Proteome of human 22Rv1 prostate cancer cells (rows 1–229 of 5059)

22Rv1 is a human prostate cancer cell line that expresses the androgen receptor and is widely used as a model of castration-resistant disease. The cells were studied for how malonyl-CoA, the building block of fatty acid synthesis and a donor for lysine malonylation, shapes prostate cancer metabolism. This list pools control cells with cells carrying high malonyl-CoA levels and ranks the proteins they contain.

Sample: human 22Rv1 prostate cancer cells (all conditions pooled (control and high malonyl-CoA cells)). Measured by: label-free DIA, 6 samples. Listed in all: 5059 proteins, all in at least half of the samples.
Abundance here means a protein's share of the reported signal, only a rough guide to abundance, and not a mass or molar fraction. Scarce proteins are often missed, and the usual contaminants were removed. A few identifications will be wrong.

| rank | gene name | abundance (%) |
| --- | --- | --- |
| 1 | HSPA5 | 2.3 |
| 2 | ACTG1 | 1.5 |
| 3 | HSP90B1 | 1 |
| 4 | FLNA | 0.92 |
| 5 | LMNA | 0.84 |
| 6 | ENO1 | 0.84 |
| 7 | VIM | 0.75 |
| 8 | HSP90AA1 | 0.75 |
| 9 | GAPDH | 0.75 |
| 10 | CALR | 0.7 |
| 11 | ACTC1/ACTA1/ACTA2/… | 0.69 |
| 12 | HNRNPA2B1 | 0.64 |
| 13 | HNRNPA1/HNRNPA1L2 | 0.63 |
| 14 | HSPA8 | 0.63 |
| 15 | H4C1 | 0.57 |
| 16 | H2AC6/H2AC25/H2AC4 | 0.56 |
| 17 | PLEC | 0.55 |
| 18 | TUBA1C | 0.55 |
| 19 | ACTN4 | 0.55 |
| 20 | BASP1 | 0.53 |
| 21 | PDIA3 | 0.52 |
| 22 | LDHA | 0.51 |
| 23 | PGK1 | 0.51 |
| 24 | PRKDC | 0.51 |
| 25 | CANX | 0.51 |
| 26 | AHNAK | 0.5 |
| 27 | KRT8 | 0.49 |
| 28 | ANXA2/ANXA2P2 | 0.49 |
| 29 | TKT | 0.47 |
| 30 | HSPD1 | 0.46 |
| 31 | NPM1 | 0.42 |
| 32 | P4HB | 0.41 |
| 33 | HSP90AB1 | 0.4 |
| 34 | EEF2 | 0.4 |
| 35 | MYH9 | 0.37 |
| 36 | CLTC | 0.37 |
| 37 | PKM | 0.36 |
| 38 | TUBB4B | 0.35 |
| 39 | KRT18 | 0.33 |
| 40 | PPIA | 0.33 |
| 41 | HNRNPL | 0.32 |
| 42 | EEF1A1/EEF1A1P5 | 0.32 |
| 43 | ATP5F1B | 0.31 |
| 44 | HNRNPU | 0.31 |
| 45 | HSPA9 | 0.31 |
| 46 | HNRNPA3 | 0.3 |
| 47 | HNRNPK | 0.3 |
| 48 | LDHB | 0.29 |
| 49 | ALDOA | 0.29 |
| 50 | PARP1 | 0.29 |
| 51 | PRDX1 | 0.29 |
| 52 | IQGAP1 | 0.26 |
| 53 | HSPA1B/HSPA1A | 0.26 |
| 54 | PDIA4 | 0.25 |
| 55 | HYOU1 | 0.25 |
| 56 | ASS1 | 0.25 |
| 57 | FLNB | 0.24 |
| 58 | HMGB1 | 0.24 |
| 59 | H3C15 | 0.24 |
| 60 | HNRNPH1 | 0.23 |
| 61 | TPI1 | 0.23 |
| 62 | SPTAN1 | 0.22 |
| 63 | YWHAE | 0.22 |
| 64 | MSN | 0.22 |
| 65 | H1-2 | 0.21 |
| 66 | RPS27A/UBB/UBC | 0.21 |
| 67 | FASN | 0.21 |
| 68 | PGAM1 | 0.21 |
| 69 | RPL4 | 0.2 |
| 70 | FOLR1 | 0.2 |
| 71 | NONO | 0.2 |
| 72 | DHX9 | 0.2 |
| 73 | SFPQ | 0.19 |
| 74 | CFL1 | 0.19 |
| 75 | ALPL | 0.19 |
| 76 | EPRS1 | 0.19 |
| 77 | GPI | 0.19 |
| 78 | YWHAZ | 0.19 |
| 79 | RPN1 | 0.19 |
| 80 | NCL | 0.19 |
| 81 | H2BC26/H2BC21/H2BC3/… | 0.18 |
| 82 | SDHA | 0.18 |
| 83 | SPTBN1 | 0.18 |
| 84 | TPM4 | 0.18 |
| 85 | YBX1 | 0.18 |
| 86 | RPL10A | 0.18 |
| 87 | PA2G4 | 0.18 |
| 88 | DYNC1H1 | 0.18 |
| 89 | HNRNPC | 0.18 |
| 90 | LRPPRC | 0.18 |
| 91 | UBA1 | 0.18 |
| 92 | MATR3 | 0.17 |
| 93 | RPL5 | 0.17 |
| 94 | EIF4A1 | 0.17 |
| 95 | VDAC1 | 0.17 |
| 96 | GANAB | 0.17 |
| 97 | TUFM | 0.17 |
| 98 | SERBP1 | 0.17 |
| 99 | EIF5A/EIF5AL1 | 0.17 |
| 100 | HNRNPM | 0.17 |
| 101 | PPIB | 0.17 |
| 102 | RPL3 | 0.16 |
| 103 | MYOF | 0.16 |
| 104 | DDX21 | 0.16 |
| 105 | PPA1 | 0.16 |
| 106 | KRT7 | 0.16 |
| 107 | RPL17 | 0.16 |
| 108 | MDH2 | 0.16 |
| 109 | RPS3A | 0.16 |
| 110 | EPPK1 | 0.16 |
| 111 | SET/SETSIP | 0.16 |
| 112 | H2AC20/H2AC18 | 0.16 |
| 113 | LMNB1 | 0.15 |
| 114 | CCT2 | 0.15 |
| 115 | GSTP1 | 0.15 |
| 116 | SYNCRIP | 0.15 |
| 117 | RACK1 | 0.15 |
| 118 | PABPC1 | 0.14 |
| 119 | PDIA6 | 0.14 |
| 120 | RPL12 | 0.14 |
| 121 | ATP2A2 | 0.14 |
| 122 | TRAP1 | 0.14 |
| 123 | VDAC2 | 0.14 |
| 124 | LGALS1 | 0.14 |
| 125 | RPL7A | 0.14 |
| 126 | RPLP2 | 0.14 |
| 127 | ACTN1 | 0.13 |
| 128 | HDGF | 0.13 |
| 129 | ATP5F1A | 0.13 |
| 130 | HSPA4 | 0.13 |
| 131 | NME1 | 0.13 |
| 132 | CKB | 0.13 |
| 133 | FUS | 0.13 |
| 134 | CCT3 | 0.13 |
| 135 | NSUN2 | 0.13 |
| 136 | PHB2 | 0.13 |
| 137 | XRCC6 | 0.13 |
| 138 | RPS3 | 0.12 |
| 139 | ANXA1 | 0.12 |
| 140 | EEF1G | 0.12 |
| 141 | TRIM28 | 0.12 |
| 142 | KHSRP | 0.12 |
| 143 | CCT5 | 0.12 |
| 144 | DDX39B | 0.12 |
| 145 | SNRNP200 | 0.12 |
| 146 | ACAT1 | 0.12 |
| 147 | PTBP1 | 0.12 |
| 148 | ACLY | 0.12 |
| 149 | CALM3/CALM2/CALM1 | 0.12 |
| 150 | PRPF8 | 0.12 |
| 151 | RPL15 | 0.12 |
| 152 | STIP1 | 0.12 |
| 153 | VCP | 0.12 |
| 154 | VCL | 0.12 |
| 155 | RPS2 | 0.12 |
| 156 | UGDH | 0.11 |
| 157 | ILF3 | 0.11 |
| 158 | SND1 | 0.11 |
| 159 | S100A10 | 0.11 |
| 160 | CKAP4 | 0.11 |
| 161 | KPNB1 | 0.11 |
| 162 | RANBP2 | 0.11 |
| 163 | HNRNPR | 0.11 |
| 164 | XRCC5 | 0.11 |
| 165 | NUMA1 | 0.11 |
| 166 | SF3B1 | 0.11 |
| 167 | IMPDH2 | 0.11 |
| 168 | TPR | 0.11 |
| 169 | GSTM3 | 0.11 |
| 170 | CCT8 | 0.1 |
| 171 | SLC3A2 | 0.1 |
| 172 | CSE1L | 0.1 |
| 173 | HNRNPD | 0.1 |
| 174 | AK2 | 0.1 |
| 175 | RPS4X | 0.1 |
| 176 | CCT7 | 0.1 |
| 177 | SSB | 0.1 |
| 178 | RPS18 | 0.1 |
| 179 | DDX17 | 0.1 |
| 180 | CCT6A | 0.099 |
| 181 | HNRNPF | 0.098 |
| 182 | RPL27 | 0.098 |
| 183 | HSPE1 | 0.097 |
| 184 | VAPA | 0.097 |
| 185 | MCM6 | 0.097 |
| 186 | RCN1 | 0.096 |
| 187 | PTMA | 0.095 |
| 188 | PLS3 | 0.095 |
| 189 | UQCRC2 | 0.094 |
| 190 | DHX15 | 0.094 |
| 191 | SF3B2 | 0.094 |
| 192 | ACSL3 | 0.092 |
| 193 | TARS1 | 0.092 |
| 194 | HSD17B10 | 0.092 |
| 195 | EIF3A | 0.092 |
| 196 | ILF2 | 0.092 |
| 197 | SLC25A3 | 0.091 |
| 198 | XPO1 | 0.091 |
| 199 | CALU | 0.09 |
| 200 | FUBP1 | 0.09 |
| 201 | RPLP0/RPLP0P6 | 0.089 |
| 202 | RPSA | 0.087 |
| 203 | UGGT1 | 0.087 |
| 204 | PPP1CA | 0.087 |
| 205 | CAPZA1 | 0.086 |
| 206 | CCT4 | 0.086 |
| 207 | RAN | 0.086 |
| 208 | OGDH | 0.086 |
| 209 | RPL7 | 0.085 |
| 210 | RPL6 | 0.085 |
| 211 | TCP1 | 0.084 |
| 212 | FBL | 0.084 |
| 213 | SERPINH1 | 0.083 |
| 214 | BSG | 0.083 |
| 215 | RPL8 | 0.082 |
| 216 | TUBB | 0.082 |
| 217 | DDB1 | 0.082 |
| 218 | RPS11 | 0.082 |
| 219 | LIMA1 | 0.082 |
| 220 | H2BC13/H2BC14/H2BC15/… | 0.082 |
| 221 | RBBP7 | 0.082 |
| 222 | MCM7 | 0.081 |
| 223 | PRDX6 | 0.081 |
| 224 | PRPF19 | 0.081 |
| 225 | RBMX | 0.081 |
| 226 | GCN1 | 0.081 |
| 227 | GOT2 | 0.081 |
| 228 | NASP | 0.08 |
| 229 | GMPS | 0.08 |

Endoplasmic reticulum chaperones lead the list, with BiP, endoplasmin, calreticulin, calnexin and protein disulfide-isomerases all near the top, alongside glycolytic enzymes such as enolase, GAPDH, lactate dehydrogenase and phosphoglycerate kinase. The epithelial keratins 8 and 18 are also prominent, as expected for a luminal-type prostate carcinoma line.